== Phocaeicola vulgatus proteome after combined erythromycin and benzbromarone ==

Phocaeicola vulgatus cultures grown anaerobically in mGAM were exposed for 30 minutes to the macrolide erythromycin together with benzbromarone, a uricosuric drug that at sub-inhibitory doses shields the bacterium from macrolides. Untreated cultures were the comparison.

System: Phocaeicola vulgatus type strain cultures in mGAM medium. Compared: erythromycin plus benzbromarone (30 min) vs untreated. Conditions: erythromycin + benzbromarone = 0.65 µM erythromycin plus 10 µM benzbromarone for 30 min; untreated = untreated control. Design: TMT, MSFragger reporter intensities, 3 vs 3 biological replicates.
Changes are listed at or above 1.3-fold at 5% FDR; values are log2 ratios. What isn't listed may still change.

Of 1835 proteins tested, 20 were higher and 9 lower in “erythromycin + benzbromarone” than in “untreated”.

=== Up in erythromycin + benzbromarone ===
Multidrug efflux protein (BVU_1673): +1.4, 3/3 agree; Putative transport related, lipoprotein (BVU_1675): +1.0, 3/3 agree; Multidrug resistance protein, AcrB/AcrD family (BVU_1674): +1.0, 3/3 agree; Chaperone protein ClpB (clpB): +0.7, 3/3 agree; Co-chaperonin GroES (groES): +0.6, 3/3 agree; AcrB/AcrD family multidrug resistance protein (BVU_0243): +0.6, 3/3 agree; Small heat shock protein (BVU_3995): +0.6, 3/3 agree; Putative outer membrane protein, probably involved in nutrient binding (BVU_2157): +0.6, 3/3 agree; Chaperone protein (BVU_3300): +0.6, 3/3 agree; AcrA/AcrE family multidrug resistance protein (BVU_0244): +0.5, 3/3 agree; Serine protease (BVU_2737): +0.5, 3/3 agree; Acyl-[acyl-carrier-protein]-UDP-N-acetylglucosamine O-acyltransferase (BVU_0241): +0.5, 3/3 agree; Chaperonin GroEL (groEL): +0.5, 3/3 agree; Chaperone protein DnaK (dnaK): +0.5, 3/3 agree; Outer membrane protein oprM (BVU_0242): +0.5, 3/3 agree; Magnesium chelatase, subunit ChlI (BVU_0881): +0.4, 3/3 agree; Putative outer membrane protein, probably involved in nutrient binding (BVU_2167): +0.4, 3/3 agree; ATP-dependent Clp protease adapter protein ClpS (clpS): +0.4, 3/3 agree; Putative outer membrane protein OprM (BVU_2353): +0.4, 3/3 agree; Putative chaperone DnAJ (BVU_2724): +0.4, 3/3 agree.

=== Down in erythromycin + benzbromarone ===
DUF3945 domain-containing protein (BVU_3388): -0.7, 3/3 agree; Glycoside hydrolase family 32, candidate levanase (BVU_1663): -0.6, 3/3 agree; Putative outer membrane protein, probably involved in nutrient binding (BVU_0506): -0.5, 3/3 agree; Putative DNA mismatch repair protein mutS (BVU_3389): -0.5, 3/3 agree; Fructokinase (BVU_1665): -0.5, 3/3 agree; Putative amidohydrolase (BVU_2272): -0.4, 3/3 agree; DUF3836 domain-containing protein (BVU_1206): -0.4, 3/3 agree; 2,6-beta-D-fructofuranosidase (BVU_1662): -0.4, 3/3 agree; Nucleoside diphosphate kinase (BVU_0470): -0.4, 3/3 agree.

The response closely resembles that to benzbromarone alone. The RND efflux pump BVU_1673–1675 leads the increases, followed by a second RND system (BVU_0242–0244) and heat-shock chaperones such as ClpB, DnaK and GroEL/GroES.